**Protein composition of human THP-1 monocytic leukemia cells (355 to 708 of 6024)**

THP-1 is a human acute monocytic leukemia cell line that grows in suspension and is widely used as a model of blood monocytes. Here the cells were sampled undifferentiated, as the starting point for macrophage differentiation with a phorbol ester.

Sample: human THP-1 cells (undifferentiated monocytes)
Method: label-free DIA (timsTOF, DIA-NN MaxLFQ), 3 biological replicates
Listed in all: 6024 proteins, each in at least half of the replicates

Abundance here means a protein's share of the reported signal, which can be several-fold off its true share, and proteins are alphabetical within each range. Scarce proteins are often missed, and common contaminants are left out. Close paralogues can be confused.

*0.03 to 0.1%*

| symbol | accession |
| --- | --- |
| ACADM | P11310 |
| ACAT1 | P24752 |
| ACTR2 | P61160 |
| ADH5 | P11766 |
| ADSS2 | P30520 |
| AHNAK | Q09666 |
| AIMP2 | Q13155 |
| AKR1B1 | P15121 |
| ALDH2 | P05091 |
| ALDH9A1 | P49189 |
| ALYREF | Q86V81 |
| ANXA6 | P08133 |
| API5 | Q9BZZ5 |
| ARCN1 | P48444 |
| ARF1 | P84077 |
| ARHGEF2 | Q92974 |
| ARL8B | Q9NVJ2 |
| ARPC1B | O15143 |
| ATIC | P31939 |
| ATP5F1C | P36542 |
| ATP5F1D | P30049 |
| ATP5ME | P56385 |
| ATP5PB | P24539 |
| ATP5PO | P48047 |
| BASP1 | P80723 |
| BUB3 | O43684 |
| CAPNS1 | P04632 |
| CAPRIN1 | Q14444 |
| CBFB | Q13951 |
| CBX3 | Q13185 |
| CDC37 | Q16543 |
| COLGALT1 | Q8NBJ5 |
| COMT | P21964 |
| COPA | P53621 |
| COPB1 | P53618 |
| COPB2 | P35606 |
| COTL1 | Q14019 |
| COX4I1 | P13073 |
| COX5B | P10606 |
| COX7A2 | P14406 |
| CTPS1 | P17812 |
| CTSD | P07339 |
| CUTA | O60888 |
| DAD1 | P61803 |
| DARS1 | P14868 |
| DDT | P30046 |
| DEK | P35659 |
| DLD | P09622 |
| DNAJC3 | Q13217 |
| DNAJC7 | Q99615 |
| ECH1 | Q13011 |
| EIF1 | P41567 |
| EIF1AX | P47813 |
| EIF2S1 | P05198 |
| EIF3I | Q13347 |
| EIF3J | O75822 |
| EIF3K | Q9UBQ5 |
| EIF4G1 | Q04637 |
| EIF4H | Q15056 |
| EIF6 | P56537 |
| ELANE | P08246 |
| ELAVL1 | Q15717 |
| EPRS1 | P07814 |
| ERP44 | Q9BS26 |
| ESD | P10768 |
| ESYT1 | Q9BSJ8 |
| EWSR1 | Q01844 |
| FBL | P22087 |
| FEN1 | P39748 |
| FH | P07954 |
| FKBP1A | P62942 |
| FSCN1 | Q16658 |
| FUBP1 | Q96AE4 |
| G6PD | P11413 |
| GARS1 | P41250 |
| GART | P22102 |
| GMFB | P60983 |
| GRB2 | P62993 |
| GSTO1 | P78417 |
| HLA-A | P04439 |
| HMGA1 | P17096 |
| HMGB2 | P26583 |
| HMGB3 | O15347 |
| HNRNPR | O43390 |
| HNRNPUL1 | Q9BUJ2 |
| HP1BP3 | Q5SSJ5 |
| HSD17B10 | Q99714 |
| HSPA1A/HSPA1B | P0DMV8 |
| HSPA4 | P34932 |
| HSPH1 | Q92598 |
| HYOU1 | Q9Y4L1 |
| IDH1 | O75874 |
| IDH2 | P48735 |
| ILF2 | Q12905 |
| IQGAP1 | P46940 |
| KARS1 | Q15046 |
| KHDRBS1 | Q07666 |
| KMT2D | O14686 |
| KPNB1 | Q14974 |
| LASP1 | Q14847 |
| LBR | Q14739 |
| LMAN1 | P49257 |
| LRPPRC | P42704 |
| LSM6 | P62312 |
| M6PR | P20645 |
| MAGOH/MAGOHB | P61326 |
| MAPRE1 | Q15691 |
| MBNL1 | Q9NR56 |
| MCM2 | P49736 |
| MCM3 | P25205 |
| MCM5 | P33992 |
| MICAL1 | Q8TDZ2 |
| MLEC | Q14165 |
| MTHFD1 | P11586 |
| MYDGF | Q969H8 |
| NACA | E9PAV3 |
| NAP1L4 | Q99733 |
| NSF | P46459 |
| NUCKS1 | Q9H1E3 |
| NUP93 | Q8N1F7 |
| OLA1 | Q9NTK5 |
| PABPC1 | P11940 |
| PABPC4 | Q13310 |
| PAFAH1B1 | P43034 |
| PCMT1 | P22061 |
| PDLIM1 | O00151 |
| PFDN2 | Q9UHV9 |
| PFDN6 | O15212 |
| PGLS | O95336 |
| PHB2 | Q99623 |
| PLIN3 | O60664 |
| PPA1 | Q15181 |
| PPIH | O43447 |
| PPP2R1A | P30153 |
| PRKDC | P78527 |
| PRMT1 | Q99873 |
| PRPF19 | Q9UMS4 |
| PSAT1 | Q9Y617 |
| PSMA2 | P25787 |
| PSMA3 | P25788 |
| PSMA5 | P28066 |
| PSMA6 | P60900 |
| PSMB2 | P49721 |
| PSMB6 | P28072 |
| PSMB7 | Q99436 |
| PSMC1 | P62191 |
| PSMC3 | P17980 |
| PSME2 | Q9UL46 |
| PYGL | P06737 |
| QPRT | Q15274 |
| RAB6A | P20340 |
| RALY | Q9UKM9 |
| RANBP1 | P43487 |
| RAP1B | P61224 |
| RARS1 | P54136 |
| RBM39 | Q14498 |
| RBMX | P38159 |
| RCC2 | Q9P258 |
| RPL28 | P46779 |
| RPL29 | P47914 |
| RPS10 | P46783 |
| RPS15 | P62841 |
| RPS17 | P08708 |
| RPS24 | P62847 |
| RSL1D1 | O76021 |
| RTN4 | Q9NQC3 |
| RUVBL1 | Q9Y265 |
| RUVBL2 | Q9Y230 |
| S100A9 | P06702 |
| SAFB | Q15424 |
| SAP18 | O00422 |
| SAR1A | Q9NR31 |
| SARNP | P82979 |
| SCP2 | P22307 |
| SERBP1 | Q8NC51 |
| SF3B1 | O75533 |
| SF3B2 | Q13435 |
| SF3B3 | Q15393 |
| SH3BGRL3 | Q9H299 |
| SKP1 | P63208 |
| SLC25A6 | P12236 |
| SLIRP | Q9GZT3 |
| SND1 | Q7KZF4 |
| SNRNP70 | P08621 |
| SNRPA | P09012 |
| SNRPD1 | P62314 |
| SNRPGP15/SNRPG | A8MWD9 |
| SNU13 | P55769 |
| SNX3 | O60493 |
| SPN | P16150 |
| SRM | P19623 |
| SRP14 | P37108 |
| SRSF9 | Q13242 |
| SSR4 | P51571 |
| STRAP | Q9Y3F4 |
| STT3A | P46977 |
| TAPBP | O15533 |
| TARS1 | P26639 |
| TBCA | O75347 |
| TKTL1 | P51854 |
| TLN1 | Q9Y490 |
| TOP1 | P11387 |
| TPT1 | P13693 |
| TSN | Q15631 |
| TXNDC12 | O95881 |
| UBA1 | P22314 |
| UBE2D3/UBE2D2 | P61077 |
| VAMP8 | Q9BV40 |
| VDAC1 | P21796 |
| VDAC2 | P45880 |
| VPS35 | Q96QK1 |
| VTA1 | Q9NP79 |
| YARS1 | P54577 |
| ZNF207 | O43670 |

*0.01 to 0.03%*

| gene name | protein id |
| --- | --- |
| ACP1 | P24666 |
| ACTN1 | P12814 |
| AIMP1 | Q12904 |
| ANXA2 | P07355 |
| APMAP | Q9HDC9 |
| ATP2A2 | P16615 |
| ATP5MK | Q96IX5 |
| BCAP31 | P51572 |
| BZW1 | Q7L1Q6 |
| C1QBP | Q07021 |
| CALU | O43852 |
| CAND1 | Q86VP6 |
| CBR1 | P16152 |
| CBX5 | P45973 |
| CLUH | O75153 |
| CMPK1 | P30085 |
| COPZ1 | P61923 |
| COX5A | P20674 |
| COX6C | P09669 |
| CPNE1 | Q99829 |
| CPSF6 | Q16630 |
| CSDE1 | O75534 |
| CSK | P41240 |
| CTSC | P53634 |
| CYB5R3 | P00387 |
| DCXR | Q7Z4W1 |
| DHX15 | O43143 |
| DNAJA2 | O60884 |
| DNAJC8 | O75937 |
| DPP7 | Q9UHL4 |
| ECHDC1 | Q9NTX5 |
| EFTUD2 | Q15029 |
| EIF2S2 | P20042 |
| EIF2S3 | P41091 |
| EIF3B | P55884 |
| EIF3C | Q99613 |
| EIF3F | O00303 |
| EIF3G | O75821 |
| ELOB | Q15370 |
| FARSB | Q9NSD9 |
| FLNB | O75369 |
| G3BP1 | Q13283 |
| GLRX3 | O76003 |
| GLS | O94925 |
| GLUD1 | P00367 |
| GMPS | P49915 |
| GNAI3 | P08754 |
| HADH | Q16836 |
| HAT1 | O14929 |
| HEBP2 | Q9Y5Z4 |
| HELZ2 | Q9BYK8 |
| HLA-C | P10321 |
| HNRNPA0 | Q13151 |
| HNRNPF | P52597 |
| HNRNPH3 | P31942 |
| HNRNPUL2 | Q1KMD3 |
| HSD17B12 | Q53GQ0 |
| HSD17B4 | P51659 |
| IARS1 | P41252 |
| IMPDH2 | P12268 |
| LSM2 | Q9Y333 |
| LSM4 | Q9Y4Z0 |
| LSM8 | O95777 |
| LYPLA1 | O75608 |
| MAT2A | P31153 |
| MAT2B | Q9NZL9 |
| MCM4 | P33991 |
| MCM6 | Q14566 |
| MCM7 | P33993 |
| MESD | Q14696 |
| MGST1 | P10620 |
| MRPL12 | P52815 |
| MTA2 | O94776 |
| NAAA | Q02083 |
| NAXE | Q8NCW5 |
| NCSTN | Q92542 |
| NNT | Q13423 |
| NOP2 | P46087 |
| NUDC | Q9Y266 |
| NUP205 | Q92621 |
| PAK2 | Q13177 |
| PGM2 | Q96G03 |
| PGRMC1 | O00264 |
| PLOD3 | O60568 |
| PNP | P00491 |
| PPA2 | Q9H2U2 |
| PRDX4 | Q13162 |
| PREP | P48147 |
| PRKCD | Q05655 |
| PRPS1 | P60891 |
| PSMB4 | P28070 |
| PSMC2 | P35998 |
| PSMC4 | P43686 |
| PSMC5 | P62195 |
| PSMD11 | O00231 |
| PSMD12 | O00232 |
| PSMD4 | P55036 |
| PSMD8 | P48556 |
| PUF60 | Q9UHX1 |
| QKI | Q96PU8 |
| RAB2A | P61019 |
| RAB35 | Q15286 |
| RAC1 | P63000 |
| RBM3 | P98179 |
| RCC1 | P18754 |
| RHOG | P84095 |
| RNASET2 | O00584 |
| RPL37A | P61513 |
| RPS23 | P62266 |
| RPS29 | P62273 |
| SAMHD1 | Q9Y3Z3 |
| SEC22B | O75396 |
| SEC61B | P60468 |
| SMC1A | Q14683 |
| SRPRA | P08240 |
| SRRT | Q9BXP5 |
| SSBP1 | Q04837 |
| SSRP1 | Q08945 |
| THRAP3 | Q9Y2W1 |
| TIAL1 | Q01085 |
| TIPRL | O75663 |
| TMX1 | Q9H3N1 |
| TRA2B | P62995 |
| TSPO | P30536 |
| TUBB6 | Q9BUF5 |
| UBA2 | Q9UBT2 |
| UBA3 | Q8TBC4 |
| UBE2L3 | P68036 |
| UCHL5 | Q9Y5K5 |
| UFC1 | Q9Y3C8 |
| UGP2 | Q16851 |
| USP14 | P54578 |
| VAPA | Q9P0L0 |
| VARS1 | P26640 |
| VMA21 | Q3ZAQ7 |
| VPS26A | O75436 |
| VPS29 | Q9UBQ0 |
| YKT6 | O15498 |
| YWHAH | Q04917 |
| ZYX | Q15942 |